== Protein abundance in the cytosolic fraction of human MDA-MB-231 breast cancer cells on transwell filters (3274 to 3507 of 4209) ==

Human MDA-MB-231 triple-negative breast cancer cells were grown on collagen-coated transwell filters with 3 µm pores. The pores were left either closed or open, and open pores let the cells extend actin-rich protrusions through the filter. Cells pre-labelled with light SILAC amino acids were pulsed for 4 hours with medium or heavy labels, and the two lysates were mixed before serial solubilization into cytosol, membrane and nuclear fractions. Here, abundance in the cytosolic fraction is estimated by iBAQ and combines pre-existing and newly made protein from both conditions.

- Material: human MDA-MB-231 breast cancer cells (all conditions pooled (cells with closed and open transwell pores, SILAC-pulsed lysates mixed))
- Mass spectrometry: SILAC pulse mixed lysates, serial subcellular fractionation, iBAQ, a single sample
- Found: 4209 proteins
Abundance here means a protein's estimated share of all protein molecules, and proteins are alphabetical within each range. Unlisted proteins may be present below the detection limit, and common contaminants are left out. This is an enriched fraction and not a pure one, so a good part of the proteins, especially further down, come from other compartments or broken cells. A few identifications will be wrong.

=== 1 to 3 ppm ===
- ABHD12 – Lysophosphatidylserine lipase ABHD12; usual location: endoplasmic reticulum
- ACAA1 – 3-ketoacyl-CoA thiolase, peroxisomal; usual location: peroxisome
- ACSF2 – Medium-chain acyl-CoA ligase ACSF2, mitochondrial; usual location: mitochondrion
- AFG3L2 – Mitochondrial inner membrane m-AAA protease component AFG3L2; usual location: mitochondrion
- AGAP3 – Arf-GAP with GTPase, ANK repeat and PH domain-containing protein 3; usual location: cytoplasm
- AHCYL2 – Adenosylhomocysteinase 3; usual location: cytoplasm and microsome
- AKAP12 – A-kinase anchor protein 12; usual location: cytoplasm and cell cortex
- AKAP13 – A-kinase anchor protein 13; usual location: cytoplasm and cytosol
- ALDH6A1 – Methylmalonate-semialdehyde/malonate-semialdehyde dehydrogenase [acylating], mitochondrial; usual location: mitochondrion
- AMOTL1 – Angiomotin-like protein 1; usual location: cell junction and tight junction
- ANKRD13A – Ankyrin repeat domain-containing protein 13A; usual location: cell membrane and late endosome
- ANKZF1 – tRNA endonuclease ANKZF1; usual location: cytoplasm
- ARFGAP3 – ADP-ribosylation factor GTPase-activating protein 3; usual location: cytoplasm and Golgi
- ARHGAP45 – Rho GTPase-activating protein 45; usual location: cytoplasm and cell projection
- ARMCX3 – Armadillo repeat-containing X-linked protein 3; usual location: mitochondrion and cytoplasm
- ASAP2 – Arf-GAP with SH3 domain, ANK repeat and PH domain-containing protein 2; usual location: cytoplasm and Golgi
- ASF1B – Histone chaperone ASF1B; usual location: nucleus and cytoplasm
- ATG2A – Autophagy-related protein 2 homolog A; usual location: preautophagosomal structure membrane and lipid droplet
- ATG9A – Autophagy-related protein 9A; usual location: preautophagosomal structure membrane and cytoplasmic vesicle
- BIRC6 – Dual E2 ubiquitin-conjugating enzyme/E3 ubiquitin-protein ligase BIRC6; usual location: Golgi and endosome
- BRAT1 – Integrator complex assembly factor BRAT1; usual location: nucleus and cytoplasm
- BRI3BP – BRI3-binding protein; usual location: mitochondrion
- C17orf75 – Protein Njmu-R1; usual location: Golgi and cytoplasmic vesicle
- C19orf25 – UPF0449 protein C19orf25
- C2orf49 – Ashwin; usual location: nucleus
- CAPN7 – Calpain-7; usual location: nucleus
- CCNB1 – G2/mitotic-specific cyclin-B1; usual location: cytoplasm and nucleus
- CCNK – Cyclin-K; usual location: nucleus
- CCZ1/CCZ1B – Vacuolar fusion protein CCZ1 homolog; usual location: lysosome
- CDK16 – Cyclin-dependent kinase 16; usual location: cytoplasm and cytoplasmic vesicle
- CDK5RAP3 – CDK5 regulatory subunit-associated protein 3; usual location: endoplasmic reticulum and cytoplasm
- CDS2 – Phosphatidate cytidylyltransferase 2; usual location: endoplasmic reticulum
- CENPF – Centromere protein F; usual location: cytoplasm and perinuclear region
- CENPT – Centromere protein T; usual location: nucleus and chromosome
- CFAP298 – Cilia- and flagella-associated protein 298; usual location: cytoplasm and cytoskeleton
- CGAS – Cyclic GMP-AMP synthase; usual location: nucleus and chromosome
- CHID1 – Chitinase domain-containing protein 1; usual location: secreted and lysosome
- CHMP2B – Charged multivesicular body protein 2b; usual location: cytoplasm and cytosol
- CLASP1 – CLIP-associating protein 1; usual location: cytoplasm and cytoskeleton
- CLPB – Mitochondrial disaggregase; usual location: mitochondrion
- COG2 – Conserved oligomeric Golgi complex subunit 2; usual location: Golgi
- COG6 – Conserved oligomeric Golgi complex subunit 6; usual location: Golgi
- COG8 – Conserved oligomeric Golgi complex subunit 8; usual location: Golgi
- COL1A2 – Collagen alpha-2(I) chain; usual location: secreted and extracellular space
- CPD – Carboxypeptidase D; usual location: cell membrane
- CPN1 – Carboxypeptidase N catalytic chain; usual location: secreted and extracellular space
- CRYBG1 – Beta/gamma crystallin domain-containing protein 1
- CSTF2T – Cleavage stimulation factor subunit 2 tau variant; usual location: nucleus
- CTSC – Dipeptidyl peptidase 1; usual location: lysosome
- CUL7 – Cullin-7; usual location: cytoplasm and cytoskeleton
- CUSTOS – Protein CUSTOS; usual location: nucleus
- CYP51A1 – Lanosterol 14-alpha demethylase; usual location: endoplasmic reticulum and microsome membrane
- DAB2IP – Disabled homolog 2-interacting protein; usual location: cytoplasm and cell membrane
- DAXX – Death domain-associated protein 6; usual location: cytoplasm and nucleus
- DCAF16 – DDB1- and CUL4-associated factor 16; usual location: nucleus
- DCAF6 – DDB1- and CUL4-associated factor 6; usual location: nucleus
- DCXR – L-xylulose reductase; usual location: membrane
- DDX18 – ATP-dependent RNA helicase DDX18; usual location: nucleus and nucleolus
- DDX23 – Probable ATP-dependent RNA helicase DDX23; usual location: nucleus and chromosome
- DDX47 – Probable ATP-dependent RNA helicase DDX47; usual location: nucleus and nucleolus
- DHRS1 – Dehydrogenase/reductase SDR family member 1; usual location: endoplasmic reticulum
- DNAJC17 – DnaJ homolog subfamily C member 17; usual location: cytoplasm and nucleus
- DNTTIP2 – Deoxynucleotidyltransferase terminal-interacting protein 2; usual location: nucleus and nucleolus
- DOCK5 – Dedicator of cytokinesis protein 5; usual location: cytoplasm and cell membrane
- DPF2 – Zinc finger protein ubi-d4; usual location: nucleus and cytoplasm
- DVL2 – Segment polarity protein dishevelled homolog DVL-2; usual location: cell membrane and cytoplasm
- EED – Polycomb protein EED; usual location: nucleus and chromosome
- EEF2K – Eukaryotic elongation factor 2 kinase
- EEFSEC – Selenocysteine-specific elongation factor; usual location: cytoplasm and nucleus
- EFEMP1 – EGF-containing fibulin-like extracellular matrix protein 1; usual location: secreted and extracellular space
- ELP4 – Elongator complex protein 4; usual location: cytoplasm and nucleus
- ERGIC3 – Endoplasmic reticulum-Golgi intermediate compartment protein 3; usual location: endoplasmic reticulum and Golgi
- EXOC2 – Exocyst complex component 2; usual location: midbody and midbody ring
- EXOC3 – Exocyst complex component 3; usual location: cytoplasm and perinuclear region
- EXOSC10 – Exosome complex component 10; usual location: cytoplasm and nucleus
- FAM98C – Protein FAM98C
- FKBP15 – FK506-binding protein 15; usual location: cytoplasm and cell projection
- FLAD1 – FAD synthase; usual location: mitochondrion and cytoplasm
- FMNL2 – Formin-like protein 2; usual location: cytoplasm
- FRMD8 – FERM domain-containing protein 8; usual location: cytoplasm and cytosol
- FSTL1 – Follistatin-related protein 1; usual location: secreted
- GAA – Lysosomal alpha-glucosidase; usual location: lysosome
- GABPA – GA-binding protein alpha chain; usual location: nucleus
- GOLGA2 – Golgin subfamily A member 2; usual location: Golgi and endoplasmic reticulum
- GOSR1 – Golgi SNAP receptor complex member 1; usual location: Golgi
- GPAT3 – Glycerol-3-phosphate acyltransferase 3; usual location: endoplasmic reticulum
- GPN3 – GPN-loop GTPase 3
- GPSM1 – G-protein-signaling modulator 1; usual location: cytoplasm and cytosol
- GTF2A2 – Transcription initiation factor IIA subunit 2; usual location: nucleus
- GTF3C5 – General transcription factor 3C polypeptide 5; usual location: nucleus
- GULP1 – PTB domain-containing engulfment adapter protein 1; usual location: cytoplasm
- H6PD – GDH/6PGL endoplasmic bifunctional protein; usual location: endoplasmic reticulum
- HAUS7 – HAUS augmin-like complex subunit 7; usual location: cytoplasm and cytoskeleton
- HIBCH – 3-hydroxyisobutyryl-CoA hydrolase, mitochondrial; usual location: mitochondrion
- HIP1R – Huntingtin-interacting protein 1-related protein; usual location: cytoplasm and perinuclear region
- HSDL2 – Hydroxysteroid dehydrogenase-like protein 2; usual location: peroxisome and mitochondrion
- HTT – Huntingtin; usual location: cytoplasm and nucleus
- IFT20 – Intraflagellar transport protein 20 homolog; usual location: Golgi and cytoplasm
- INPP4B – Inositol polyphosphate 4-phosphatase type II
- ITPR3 – Inositol 1,4,5-trisphosphate-gated calcium channel ITPR3; usual location: endoplasmic reticulum and cytoplasmic vesicle
- KIF13B – Kinesin-like protein KIF13B; usual location: cytoplasm and cytoskeleton
- KIN – DNA/RNA-binding protein KIN17; usual location: nucleus and cytoplasm
- L1CAM – Neural cell adhesion molecule L1; usual location: cell membrane and cell projection
- LAMB1 – Laminin subunit beta-1; usual location: secreted and extracellular space
- LDLR – Low-density lipoprotein receptor; usual location: cell membrane and membrane
- LEO1 – RNA polymerase-associated protein LEO1; usual location: nucleus
- LOXL2 – Lysyl oxidase homolog 2; usual location: secreted and extracellular space
- LRPAP1 – Alpha-2-macroglobulin receptor-associated protein; usual location: rough endoplasmic reticulum lumen and endoplasmic reticulum
- MACROD1 – ADP-ribose glycohydrolase MACROD1; usual location: nucleus
- MAIP1 – m-AAA protease-interacting protein 1, mitochondrial; usual location: mitochondrion
- MAN2B1 – Lysosomal alpha-mannosidase; usual location: lysosome
- MED4 – Mediator of RNA polymerase II transcription subunit 4; usual location: nucleus
- MICAL1 – [F-actin]-monooxygenase MICAL1; usual location: cytoplasm and cytoskeleton
- MICAL3 – [F-actin]-monooxygenase MICAL3; usual location: cytoplasm and cell cortex
- MLKL – Mixed lineage kinase domain-like protein; usual location: cytoplasm and cell membrane
- MOCOS – Molybdenum cofactor sulfurase
- MPHOSPH10 – U3 small nucleolar ribonucleoprotein protein MPP10; usual location: nucleus and nucleolus
- MRPL2 – Large ribosomal subunit protein uL2m; usual location: mitochondrion
- MRPL22 – Large ribosomal subunit protein uL22m; usual location: mitochondrion
- MRPS18B – Small ribosomal subunit protein mS40; usual location: mitochondrion
- MRPS28 – Small ribosomal subunit protein bS1m; usual location: mitochondrion
- MRPS34 – Small ribosomal subunit protein mS34; usual location: mitochondrion
- MRPS7 – Small ribosomal subunit protein uS7m; usual location: mitochondrion
- MTCH2 – Mitochondrial carrier homolog 2; usual location: mitochondrion
- MTHFD1L – Monofunctional C1-tetrahydrofolate synthase, mitochondrial; usual location: mitochondrion
- MTMR12 – Myotubularin-related protein 12; usual location: cytoplasm and sarcoplasmic reticulum
- MTMR14 – Phosphatidylinositol-3,5-bisphosphate 3-phosphatase MTMR14; usual location: cytoplasm
- NAGA – Alpha-N-acetylgalactosaminidase; usual location: lysosome
- NAXD – ATP-dependent (S)-NAD(P)H-hydrate dehydratase; usual location: mitochondrion
- NDUFA13 – NADH dehydrogenase [ubiquinone] 1 alpha subcomplex subunit 13; usual location: mitochondrion and nucleus
- NDUFA6 – NADH dehydrogenase [ubiquinone] 1 alpha subcomplex subunit 6; usual location: mitochondrion
- NDUFA9 – NADH dehydrogenase [ubiquinone] 1 alpha subcomplex subunit 9, mitochondrial; usual location: mitochondrion
- NDUFS5 – NADH dehydrogenase [ubiquinone] iron-sulfur protein 5; usual location: mitochondrion
- NELFA – Negative elongation factor A; usual location: nucleus
- NELFCD – Negative elongation factor C/D; usual location: nucleus
- NEURL4 – Neuralized-like protein 4; usual location: cytoplasm and cytoskeleton
- NISCH – Nischarin; usual location: cell membrane and cytoplasm
- NT5C3A – Cytosolic 5'-nucleotidase 3A; usual location: cytoplasm and endoplasmic reticulum
- NT5C3B – 7-methylguanosine phosphate-specific 5'-nucleotidase; usual location: cytoplasm
- NUMBL – Numb-like protein; usual location: cytoplasm
- NUP50 – Nuclear pore complex protein Nup50; usual location: nucleus and nuclear pore complex
- NUP98 – Nuclear pore complex protein Nup98-Nup96; usual location: nucleus and nuclear pore complex
- OSBPL10 – Oxysterol-binding protein-related protein 10; usual location: cytoplasm and cytoskeleton
- PBRM1 – Protein polybromo-1; usual location: nucleus
- PDCD2L – Programmed cell death protein 2-like
- PDS5B – Sister chromatid cohesion protein PDS5 homolog B; usual location: nucleus
- PELP1 – Proline-, glutamic acid- and leucine-rich protein 1; usual location: nucleus and nucleolus
- PEX14 – Peroxisomal membrane protein PEX14; usual location: peroxisome
- PEX5 – Peroxisomal targeting signal 1 receptor; usual location: cytoplasm and cytosol
- PFKFB2/PFKFB1 – 6-phosphofructo-2-kinase/fructose-2,6-bisphosphatase 2
- PHLDB2 – Pleckstrin homology-like domain family B member 2; usual location: cytoplasm and cell cortex
- PI4KB – Phosphatidylinositol 4-kinase beta; usual location: endomembrane system and mitochondrion
- PIH1D1 – PIH1 domain-containing protein 1; usual location: nucleus
- PIK3R2 – Phosphatidylinositol 3-kinase regulatory subunit beta
- PITRM1 – Presequence protease, mitochondrial; usual location: mitochondrion
- PLAU – Urokinase-type plasminogen activator; usual location: secreted
- PLEKHA5 – Pleckstrin homology domain-containing family A member 5; usual location: cytoplasm
- PNKP – Bifunctional polynucleotide phosphatase/kinase; usual location: nucleus and chromosome
- POLA2 – DNA polymerase alpha subunit B; usual location: nucleus
- POLDIP3 – Polymerase delta-interacting protein 3; usual location: nucleus and cytoplasm
- POR – NADPH--cytochrome P450 reductase; usual location: endoplasmic reticulum
- PPFIBP1 – Liprin-beta-1; usual location: cytoplasm and cell cortex
- PPIG – Peptidyl-prolyl cis-trans isomerase G; usual location: nucleus
- PPP1R3D – Protein phosphatase 1 regulatory subunit 3D
- PRRC2A – Protein PRRC2A; usual location: cytoplasm and nucleus
- PTGES2 – Prostaglandin E synthase 2; usual location: Golgi and cytoplasm
- PUS1 – Pseudouridylate synthase 1 homolog; usual location: mitochondrion and nucleus
- PXDC1 – PX domain-containing protein 1
- RAB11FIP1 – Rab11 family-interacting protein 1; usual location: recycling endosome and cytoplasmic vesicle
- RAB27A – Ras-related protein Rab-27A; usual location: membrane and melanosome
- RAB43 – Ras-related protein Rab-43; usual location: cytoplasmic vesicle and phagosome
- RABGAP1L – Rab GTPase-activating protein 1-like; usual location: cytoplasmic vesicle and early endosome
- RACGAP1 – Rac GTPase-activating protein 1; usual location: nucleus and cytoplasm
- RAD18 – E3 ubiquitin-protein ligase RAD18; usual location: nucleus and cytoplasm
- RASSF7 – Ras association domain-containing protein 7; usual location: cytoplasm and cytoskeleton
- RBM10 – RNA-binding protein 10; usual location: nucleus
- RBMXL1 – RNA binding motif protein, X-linked-like-1; usual location: nucleus
- REPS1 – RalBP1-associated Eps domain-containing protein 1; usual location: membrane and clathrin-coated pit
- RETREG2 – Reticulophagy regulator 2; usual location: endoplasmic reticulum
- RICTOR – Rapamycin-insensitive companion of mTOR; usual location: cell membrane and endoplasmic reticulum
- RIOX1 – Ribosomal oxygenase 1; usual location: nucleus and nucleolus
- RNF123 – E3 ubiquitin-protein ligase RNF123; usual location: cytoplasm
- RPAP1 – RNA polymerase II-associated protein 1; usual location: nucleus
- RPF2 – Ribosome production factor 2 homolog; usual location: nucleus and nucleolus
- RPIA – Ribose-5-phosphate isomerase
- RPRD1A – Regulation of nuclear pre-mRNA domain-containing protein 1A; usual location: nucleus
- RSF1 – Remodeling and spacing factor 1; usual location: nucleus
- SELENOO – Protein adenylyltransferase SelO, mitochondrial; usual location: mitochondrion
- SHKBP1 – SH3KBP1-binding protein 1; usual location: lysosome
- SLC25A13 – Electrogenic aspartate/glutamate antiporter SLC25A13, mitochondrial; usual location: mitochondrion
- SLC39A3 – Zinc transporter ZIP3; usual location: cell membrane and apical cell membrane
- SLC9A6 – Sodium/hydrogen exchanger 6; usual location: endosome membrane and recycling endosome membrane
- SMARCE1 – SWI/SNF-related matrix-associated actin-dependent regulator of chromatin subfamily E member 1; usual location: nucleus
- SNX24 – Sorting nexin-24; usual location: cytoplasmic vesicle membrane
- SON – Protein SON; usual location: nucleus
- SPIN1 – Spindlin-1; usual location: nucleus and nucleolus
- STRIP1 – Striatin-interacting protein 1; usual location: cytoplasm
- STX10 – Syntaxin-10; usual location: Golgi
- SUN1 – SUN domain-containing protein 1; usual location: nucleus
- TBC1D10B – TBC1 domain family member 10B; usual location: cytoplasm and cell membrane
- TBL3 – Transducin beta-like protein 3; usual location: nucleus and nucleolus
- TCAF1 – TRPM8 channel-associated factor 1; usual location: cell membrane
- THBS4 – Thrombospondin-4; usual location: endoplasmic reticulum and sarcoplasmic reticulum
- THOC7 – THO complex subunit 7; usual location: cytoplasm and nucleus
- TLN2 – Talin-2; usual location: cytoplasm and cell junction
- TOE1 – Target of EGR1 protein 1; usual location: nucleus and nucleolus
- TOR1B – Torsin-1B; usual location: endoplasmic reticulum and nucleus
- TP53BP1 – TP53-binding protein 1; usual location: nucleus and chromosome
- TP53BP2 – Apoptosis-stimulating of p53 protein 2; usual location: cytoplasm and perinuclear region
- TSPYL5 – Testis-specific Y-encoded-like protein 5
- TTI1 – TELO2-interacting protein 1 homolog; usual location: cytoplasm
- TUFT1 – Tuftelin; usual location: secreted
- TYMP – Thymidine phosphorylase
- U2SURP – U2 snRNP-associated SURP motif-containing protein; usual location: nucleus
- UACA – Uveal autoantigen with coiled-coil domains and ankyrin repeats; usual location: nucleus and cytoplasm
- UBTF – Nucleolar transcription factor 1; usual location: nucleus and nucleolus
- UFSP2 – Ufm1-specific protease 2; usual location: endoplasmic reticulum and cytoplasm
- UTP14A – U3 small nucleolar RNA-associated protein 14 homolog A; usual location: nucleus and nucleolus
- VAMP7 – Vesicle-associated membrane protein 7; usual location: cytoplasmic vesicle and secretory vesicle membrane
- VPS52 – Vacuolar protein sorting-associated protein 52 homolog; usual location: Golgi and endosome membrane
- VTI1B – Vesicle transport through interaction with t-SNAREs homolog 1B; usual location: early endosome membrane and late endosome membrane
- WDR70 – WD repeat-containing protein 70
- WDR82 – WD repeat-containing protein 82; usual location: nucleus and chromosome
- WIPF2 – WAS/WASL-interacting protein family member 2; usual location: cytoplasm and cytoskeleton
- XPO4 – Exportin-4; usual location: cytoplasm and nucleus
- YLPM1 – YLP motif-containing protein 1; usual location: nucleus
- ZC3HC1 – Zinc finger C3HC-type protein 1; usual location: nucleus
- ZCCHC8 – Zinc finger CCHC domain-containing protein 8; usual location: nucleus and nucleoplasm
- ZFPL1 – Zinc finger protein-like 1; usual location: Golgi
- ZNRF2 – E3 ubiquitin-protein ligase ZNRF2; usual location: endosome membrane and lysosome
- ZRANB2 – Zinc finger Ran-binding domain-containing protein 2; usual location: nucleus
- ZSCAN18 – Zinc finger and SCAN domain-containing protein 18; usual location: nucleus
- ZWILCH – Protein zwilch homolog; usual location: chromosome and centromere
- ZYG11B – Protein zyg-11 homolog B; usual location: cytoplasm